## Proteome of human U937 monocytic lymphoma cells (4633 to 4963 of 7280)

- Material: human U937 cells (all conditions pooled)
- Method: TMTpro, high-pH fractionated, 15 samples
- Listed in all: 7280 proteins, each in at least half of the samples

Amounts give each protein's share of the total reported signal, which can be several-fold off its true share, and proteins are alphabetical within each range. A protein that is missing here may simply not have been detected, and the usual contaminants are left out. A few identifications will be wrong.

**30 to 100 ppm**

| gene | protein name |
| --- | --- |
| ABLIM1 | Actin-binding LIM protein 1 |
| ACBD6 | Acyl-CoA-binding domain-containing protein 6 |
| ACOT11 | Acyl-coenzyme A thioesterase 11 |
| ACP3 | Prostatic acid phosphatase |
| ADNP2 | Activity-dependent neuroprotector homeobox protein 2 |
| ADPGK | ADP-dependent glucokinase |
| AFF1 | AF4/FMR2 family member 1 |
| AFTPH | Aftiphilin |
| AGPAT1 | 1-acyl-sn-glycerol-3-phosphate acyltransferase alpha |
| AIDA | Axin interactor, dorsalization-associated protein |
| ALKBH5 | RNA demethylase ALKBH5 |
| AMBRA1 | Activating molecule in BECN1-regulated autophagy protein 1 |
| ANKRD11 | Ankyrin repeat domain-containing protein 11 |
| ANKRD13A | Ankyrin repeat domain-containing protein 13A |
| AP5Z1 | AP-5 complex subunit zeta-1 |
| APTX | Aprataxin |
| ARFGEF2 | Brefeldin A-inhibited guanine nucleotide-exchange protein 2 |
| ARL1 | ADP-ribosylation factor-like protein 1 |
| ARL2BP | ADP-ribosylation factor-like protein 2-binding protein |
| ARL6IP6 | ADP-ribosylation factor-like protein 6-interacting protein 6 |
| ATG4B | Cysteine protease ATG4B |
| ATP11B | Phospholipid-transporting ATPase IF |
| AUH | Methylglutaconyl-CoA hydratase, mitochondrial |
| B3GALT6 | Beta-1,3-galactosyltransferase 6 |
| BAP1 | Ubiquitin carboxyl-terminal hydrolase BAP1 |
| BCL11A | BCL11 transcription factor A |
| BECN1 | Beclin-1 |
| BORCS5 | BLOC-1-related complex subunit 5 |
| BORCS7 | BLOC-1-related complex subunit 7 |
| BPHL | Serine hydrolase BPHL |
| BRD9 | Bromodomain-containing protein 9 |
| BRDT | Bromodomain testis-specific protein |
| BRWD1 | Bromodomain and WD repeat-containing protein 1 |
| BST1 | ADP-ribosyl cyclase/cyclic ADP-ribose hydrolase 2 |
| C11orf68 | UPF0696 protein C11orf68 |
| C12orf57 | Protein C10 |
| CARNMT1 | Carnosine N-methyltransferase |
| CCDC117 | Coiled-coil domain-containing protein 117 |
| CCDC174 | Coiled-coil domain-containing protein 174 |
| CCDC9 | Coiled-coil domain-containing protein 9 |
| CCP110 | Centriolar coiled-coil protein of 110 kDa |
| CCPG1 | Cell cycle progression protein 1 |
| CD320 | CD320 antigen |
| CD40 | Tumor necrosis factor receptor superfamily member 5 |
| CD55 | Complement decay-accelerating factor |
| CDK2AP1 | Cyclin-dependent kinase 2-associated protein 1 |
| CDKN2AIPNL | CDKN2AIP N-terminal-like protein |
| CDYL2 | Chromodomain Y-like protein 2 |
| CENPB | Major centromere autoantigen B |
| CENPK | Centromere protein K |
| CEP135 | Centrosomal protein of 135 kDa |
| CEP44 | Centrosomal protein of 44 kDa |
| CFAP36 | Cilia- and flagella-associated protein 36 |
| CIAO3 | Cytosolic iron-sulfur assembly component 3 |
| CINP | Cyclin-dependent kinase 2-interacting protein |
| CIZ1 | Cip1-interacting zinc finger protein |
| CLEC2A | C-type lectin domain family 2 member A |
| CMIP | C-Maf-inducing protein |
| COMMD6 | COMM domain-containing protein 6 |
| COQ6 | Ubiquinone biosynthesis monooxygenase COQ6, mitochondrial |
| COQ7 | NADPH-dependent 3-demethoxyubiquinone 3-hydroxylase, mitochondrial |
| CRELD1 | Protein disulfide isomerase CRELD1 |
| CRTC3 | CREB-regulated transcription coactivator 3 |
| CSTF2T | Cleavage stimulation factor subunit 2 tau variant |
| CTBS | Di-N-acetylchitobiase |
| CYB5R1 | NADH-cytochrome b5 reductase 1 |
| CYBA | Cytochrome b-245 light chain |
| CYP20A1 | Cytochrome P450 20A1 |
| DECR2 | Peroxisomal 2,4-dienoyl-CoA reductase [(3E)-enoyl-CoA-producing] |
| DGKA | Diacylglycerol kinase alpha |
| DHRS11 | Dehydrogenase/reductase SDR family member 11 |
| DHRS4 | Dehydrogenase/reductase SDR family member 4 |
| DNAJC5 | DnaJ homolog subfamily C member 5 |
| DOCK5 | Dedicator of cytokinesis protein 5 |
| DPH2 | 2-(3-amino-3-carboxypropyl)histidine synthase subunit 2 |
| DROSHA | Ribonuclease 3 |
| DUS2 | tRNA-dihydrouridine(20) synthase [NAD(P)+]-like |
| EI24 | Etoposide-induced protein 2.4 homolog |
| EIF1AD | Probable RNA-binding protein EIF1AD |
| ELAVL4 | ELAV-like protein 4 |
| ELF2 | ETS-related transcription factor Elf-2 |
| ELMOD2 | ELMO domain-containing protein 2 |
| EMB | Embigin |
| EMC6 | ER membrane protein complex subunit 6 |
| EPX | Eosinophil peroxidase |
| ERCC1 | DNA excision repair protein ERCC-1 |
| ERCC5 | DNA excision repair protein ERCC-5 |
| EXD2 | Exonuclease 3'-5' domain-containing protein 2 |
| EXTL3 | Exostosin-like 3 |
| FAM76A | Protein FAM76A |
| FASTKD1 | FAST kinase domain-containing protein 1, mitochondrial |
| FBXW11 | F-box/WD repeat-containing protein 11 |
| FCGR2A | Low affinity immunoglobulin gamma Fc region receptor II-a |
| FIGNL1 | Fidgetin-like protein 1 |
| FN3KRP | Ketosamine-3-kinase |
| FNIP1 | Folliculin-interacting protein 1 |
| FOXP1 | Forkhead box protein P1 |
| GHDC | GH3 domain-containing protein |
| GLT8D1 | Glycosyltransferase 8 domain-containing protein 1 |
| GMIP | GEM-interacting protein |
| GMPPA | Mannose-1-phosphate guanylyltransferase regulatory subunit alpha |
| GNG2 | Guanine nucleotide-binding protein G(I)/G(S)/G(O) subunit gamma-2 |
| GPD2 | Glycerol-3-phosphate dehydrogenase, mitochondrial |
| GPT2 | Alanine aminotransferase 2 |
| GRAMD4 | GRAM domain-containing protein 4 |
| GTPBP3 | 5-taurinomethyluridine-[tRNA] synthase subunit GTPB3, mitochondrial |
| HAX1 | HCLS1-associated protein X-1 |
| HDAC4 | Histone deacetylase 4 |
| HDAC8 | Histone deacetylase 8 |
| HLA-B | HLA class I histocompatibility antigen, B alpha chain |
| HMGCR | 3-hydroxy-3-methylglutaryl-coenzyme A reductase |
| HOOK2 | Protein Hook homolog 2 |
| HSCB | Iron-sulfur cluster co-chaperone protein HscB |
| HSH2D | Hematopoietic SH2 domain-containing protein |
| ICAM2 | Intercellular adhesion molecule 2 |
| IER3IP1 | Immediate early response 3-interacting protein 1 |
| IFNGR1 | Interferon gamma receptor 1 |
| IFT122 | Intraflagellar transport protein 122 homolog |
| IL18R1 | Interleukin-18 receptor 1 |
| IL2RG | Cytokine receptor common subunit gamma |
| IP6K1 | Inositol hexakisphosphate kinase 1 |
| ISOC2 | Isochorismatase domain-containing protein 2 |
| JUNB | Transcription factor JunB |
| KAT14 | Cysteine-rich protein 2-binding protein |
| KAT6A | Histone acetyltransferase KAT6A |
| KDM5B | Lysine-specific demethylase 5B |
| KIF21B | Kinesin-like protein KIF21B |
| KLC2 | Kinesin light chain 2 |
| KRAS | GTPase KRas |
| LCORL | Ligand-dependent nuclear receptor corepressor-like protein |
| LIMD2 | LIM domain-containing protein 2 |
| LIN28B | Protein lin-28 homolog B |
| LIN54 | Protein lin-54 homolog |
| LMO2 | Rhombotin-2 |
| LNPK | Endoplasmic reticulum junction formation protein lunapark |
| LPGAT1 | Acyl-CoA:lysophosphatidylglycerol acyltransferase 1 |
| LRRC58 | Leucine-rich repeat-containing protein 58 |
| MAD2L1BP | MAD2L1-binding protein |
| MAEA | E3 ubiquitin-protein transferase MAEA |
| MAN2B2 | Epididymis-specific alpha-mannosidase |
| MAP1LC3B | Microtubule-associated protein 1 light chain 3 beta |
| MAP3K2 | Mitogen-activated protein kinase kinase kinase 2 |
| MAP7 | Ensconsin |
| MBD2 | Methyl-CpG-binding domain protein 2 |
| MCM3AP | Germinal-center associated nuclear protein |
| MED18 | Mediator of RNA polymerase II transcription subunit 18 |
| METTL1 | tRNA (guanine-N(7)-)-methyltransferase |
| MFSD1 | Lysosomal dipeptide transporter MFSD1 |
| MINDY3 | Ubiquitin carboxyl-terminal hydrolase MINDY-3 |
| MLF2 | Myeloid leukemia factor 2 |
| MPP7 | MAGUK p55 subfamily member 7 |
| MRM1 | rRNA methyltransferase 1, mitochondrial |
| MRPL18 | Large ribosomal subunit protein uL18m |
| MRPL53 | Large ribosomal subunit protein mL53 |
| MRPS10 | Small ribosomal subunit protein uS10m |
| MRPS11 | Small ribosomal subunit protein uS11m |
| MRPS18B | Small ribosomal subunit protein mS40 |
| MSRA | Mitochondrial peptide methionine sulfoxide reductase |
| MTFR2 | Mitochondrial fission regulator 2 |
| MTG1 | Mitochondrial ribosome-associated GTPase 1 |
| MTHFSD | Methenyltetrahydrofolate synthase domain-containing protein |
| MTMR12 | Myotubularin-related protein 12 |
| NAA30 | N-alpha-acetyltransferase 30 |
| NABP2 | SOSS complex subunit B1 |
| NCF2 | Neutrophil cytosol factor 2 |
| NCOA6 | Nuclear receptor coactivator 6 |
| NDUFC1 | NADH dehydrogenase [ubiquinone] 1 subunit C1, mitochondrial |
| NECTIN2 | Nectin-2 |
| NFKBIB | NF-kappa-B inhibitor beta |
| NFYA | Nuclear transcription factor Y subunit alpha |
| NGDN | Neuroguidin |
| NMI | N-myc-interactor |
| NPEPL1 | Probable aminopeptidase NPEPL1 |
| NQO2 | Ribosyldihydronicotinamide dehydrogenase [quinone] |
| NRAS | GTPase NRas |
| NRF1 | Nuclear respiratory factor 1 |
| NRGN | Neurogranin |
| NSMCE1 | Non-structural maintenance of chromosomes element 1 homolog |
| NTHL1 | Endonuclease III-like protein 1 |
| NUDT2 | Bis(5'-nucleosyl)-tetraphosphatase [asymmetrical] |
| NUFIP1 | FMR1-interacting protein NUFIP1 |
| NXF3 | Nuclear RNA export factor 3 |
| PARS2 | Probable proline--tRNA ligase, mitochondrial |
| PAXIP1 | PAX-interacting protein 1 |
| PDPK1 | 3-phosphoinositide-dependent protein kinase 1 |
| PDZD8 | PDZ domain-containing protein 8 |
| PEA15 | Astrocytic phosphoprotein PEA-15 |
| PEX6 | Peroxisomal ATPase PEX6 |
| PGGT1B | Geranylgeranyl transferase type-1 subunit beta |
| PHACTR2 | Phosphatase and actin regulator 2 |
| PHC1 | Polyhomeotic-like protein 1 |
| PHF23 | PHD finger protein 23 |
| PIAS2 | E3 SUMO-protein ligase PIAS2 |
| PIGG | GPI ethanolamine phosphate transferase 2, catalytic subunit |
| PIGK | GPI-anchor transamidase |
| PIK3C2B | Phosphatidylinositol 4-phosphate 3-kinase C2 domain-containing subunit beta |
| PLEKHM2 | Pleckstrin homology domain-containing family M member 2 |
| PLSCR1 | Phospholipid scramblase 1 |
| PNKD | Probable thioesterase PNKD |
| POLG | DNA polymerase subunit gamma-1 |
| POLR2D | DNA-directed RNA polymerase II subunit RPB4 |
| POLR2G | DNA-directed RNA polymerase II subunit RPB7 |
| POLR2M | DNA-directed RNA polymerase II subunit GRINL1A |
| POLR3G | DNA-directed RNA polymerase III subunit RPC7 |
| PPP1R13B | Apoptosis-stimulating of p53 protein 1 |
| PPP3CB | Serine/threonine-protein phosphatase 2B catalytic subunit beta isoform |
| PRAF2 | PRA1 family protein 2 |
| PREX1 | Phosphatidylinositol 3,4,5-trisphosphate-dependent Rac exchanger 1 protein |
| PROS1 | Vitamin K-dependent protein S |
| PRR14L | Protein PRR14L |
| PSRC1 | Proline/serine-rich coiled-coil protein 1 |
| PTPMT1 | Phosphatidylglycerophosphatase and protein-tyrosine phosphatase 1 |
| PUS10 | tRNA pseudouridine synthase Pus10 |
| PYROXD1 | Pyridine nucleotide-disulfide oxidoreductase domain-containing protein 1 |
| R3HDM1 | R3H domain-containing protein 1 |
| RAD54L | DNA repair and recombination protein RAD54-like |
| RAD9A | Cell cycle checkpoint control protein RAD9A |
| RANBP10 | Ran-binding protein 10 |
| RANBP9 | Ran-binding protein 9 |
| RAP1A | Ras-related protein Rap-1A |
| RBFOX2 | RNA binding protein fox-1 homolog 2 |
| RBKS | Ribokinase |
| RBL2 | Retinoblastoma-like protein 2 |
| RERE | Arginine-glutamic acid dipeptide repeats protein |
| RFX1 | MHC class II regulatory factor RFX1 |
| RHOF | Rho-related GTP-binding protein RhoF |
| RLF | Zinc finger protein Rlf |
| RLIM | E3 ubiquitin-protein ligase RLIM |
| RMI1 | RecQ-mediated genome instability protein 1 |
| RNF10 | E3 ubiquitin-protein ligase RNF10 |
| RNF14 | E3 ubiquitin-protein ligase RNF14 |
| RNF141 | RING finger protein 141 |
| ROGDI | Protein rogdi homolog |
| RP9 | Retinitis pigmentosa 9 protein |
| RPL36AL | Ribosomal protein eL42-like |
| RPL39 | Large ribosomal subunit protein eL39 |
| RPP30 | Ribonuclease P protein subunit p30 |
| RPS6KA5 | Ribosomal protein S6 kinase alpha-5 |
| RRP7A | Ribosomal RNA-processing protein 7 homolog A |
| RSBN1 | Lysine-specific demethylase 9 |
| RTTN | Rotatin |
| RXRA | Retinoic acid receptor RXR-alpha |
| RYBP | RING1 and YY1-binding protein |
| SAC3D1 | SAC3 domain-containing protein 1 |
| SAP30 | Histone deacetylase complex subunit SAP30 |
| SC5D | Lathosterol oxidase |
| SDF2 | Stromal cell-derived factor 2 |
| SENP6 | Sentrin-specific protease 6 |
| SETD1A | Histone-lysine N-methyltransferase SETD1A |
| SFXN3 | Sideroflexin-3 |
| SFXN4 | Sideroflexin-4 |
| SGK3 | Serine/threonine-protein kinase Sgk3 |
| SGO2 | Shugoshin 2 |
| SH3BP2 | SH3 domain-binding protein 2 |
| SIGLEC12 | Sialic acid-binding Ig-like lectin 12 |
| SIGMAR1 | Sigma non-opioid intracellular receptor 1 |
| SIL1 | Nucleotide exchange factor SIL1 |
| SIPA1L3 | Signal-induced proliferation-associated 1-like protein 3 |
| SLC19A1 | Reduced folate transporter |
| SLC39A7 | Zinc transporter SLC39A7 |
| SLFN13 | Schlafen family member 13 |
| SMYD2 | N-lysine methyltransferase SMYD2 |
| SNAPIN | SNARE-associated protein Snapin |
| SNX18 | Sorting nexin-18 |
| SP110 | Sp110 nuclear body protein |
| SPCS1 | Signal peptidase complex subunit 1 |
| SPECC1L | Cytospin-A |
| SPICE1 | Spindle and centriole-associated protein 1 |
| SPINDOC | Spindlin interactor and repressor of chromatin-binding protein |
| STAT5A | Signal transducer and activator of transcription 5A |
| STAT5B | Signal transducer and activator of transcription 5B |
| STX16 | Syntaxin-16 |
| STX6 | Syntaxin-6 |
| SUMO2 | Small ubiquitin-related modifier 2 |
| SYNGR2 | Synaptogyrin-2 |
| TADA2B | Transcriptional adapter 2-beta |
| TADA3 | Transcriptional adapter 3 |
| TAF6L | TAF6-like RNA polymerase II p300/CBP-associated factor-associated factor 65 kDa subunit 6L |
| TCF4 | Transcription factor 4 |
| TCIRG1 | V-type proton ATPase 116 kDa subunit a 3 |
| TECPR1 | Tectonin beta-propeller repeat-containing protein 1 |
| TFAP4 | Transcription factor AP-4 |
| TGFBRAP1 | Transforming growth factor-beta receptor-associated protein 1 |
| TIGAR | Fructose-2,6-bisphosphatase TIGAR |
| TM9SF1 | Transmembrane 9 superfamily member 1 |
| TMC6 | Transmembrane channel-like protein 6 |
| TMEM160 | Transmembrane protein 160 |
| TMEM161A | Transmembrane protein 161A |
| TMEM230 | Transmembrane protein 230 |
| TMTC3 | Protein O-mannosyl-transferase TMTC3 |
| TNFAIP8 | Tumor necrosis factor alpha-induced protein 8 |
| TOR1A | Torsin-1A |
| TPMT | Thiopurine S-methyltransferase |
| TRABD | TraB domain-containing protein |
| TRAFD1 | TRAF-type zinc finger domain-containing protein 1 |
| TRAK1 | Trafficking kinesin-binding protein 1 |
| TRAPPC6A | Trafficking protein particle complex subunit 6A |
| TRIAP1 | TP53-regulated inhibitor of apoptosis 1 |
| TRMT13 | tRNA:m(4)X modification enzyme TRM13 homolog |
| TSEN2 | tRNA-splicing endonuclease subunit Sen2 |
| TSHZ3 | Teashirt homolog 3 |
| TSPAN14 | Tetraspanin-14 |
| TTC9C | Tetratricopeptide repeat protein 9C |
| TTF1 | Transcription termination factor 1 |
| TUBB3 | Tubulin beta-3 chain |
| TWSG1 | Twisted gastrulation protein homolog 1 |
| UBAP1 | Ubiquitin-associated protein 1 |
| UBE2G2 | Ubiquitin-conjugating enzyme E2 G2 |
| UBIAD1 | UbiA prenyltransferase domain-containing protein 1 |
| UBN2 | Ubinuclein-2 |
| UFM1 | Ubiquitin-fold modifier 1 |
| UFSP2 | Ufm1-specific protease 2 |
| UQCC2 | Ubiquinol-cytochrome c reductase complex assembly factor 2 |
| VEZF1 | Vascular endothelial zinc finger 1 |
| VTI1A | Vesicle transport through interaction with t-SNAREs homolog 1A |
| WARS2 | Tryptophan--tRNA ligase, mitochondrial |
| WDR47 | WD repeat-containing protein 47 |
| WDR83 | WD repeat domain-containing protein 83 |
| WDR89 | WD repeat-containing protein 89 |
| WWP2 | NEDD4-like E3 ubiquitin-protein ligase WWP2 |
| XIAP | E3 ubiquitin-protein ligase XIAP |
| YIPF4 | Protein YIPF4 |
| ZCCHC17 | Zinc finger CCHC domain-containing protein 17 |
| ZFP36L2 | mRNA decay activator protein ZFP36L2 |
| ZNF277 | Zinc finger protein 277 |
| ZNF384 | Zinc finger protein 384 |
| ZNF629 | Zinc finger protein 629 |
| ZNHIT6 | Box C/D snoRNA protein 1 |
| ZNRF2 | E3 ubiquitin-protein ligase ZNRF2 |
| ZWILCH | Protein zwilch homolog |
| ZYG11B | Protein zyg-11 homolog B |